Gossypium hirsutum LOC107961212 – Pectinesterase [A0A1U8PRL6]

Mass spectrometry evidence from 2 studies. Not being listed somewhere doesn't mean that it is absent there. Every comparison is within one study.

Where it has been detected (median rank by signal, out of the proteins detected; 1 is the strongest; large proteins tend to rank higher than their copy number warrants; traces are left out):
  mature pollen	#11 of 4400 (1 study)
  pollen, binucleate microspore stage	#33 of 4500 (1 study)
  pollen	#34 of 810 (1 study)
  anther	#1400 of 3100 (1 study)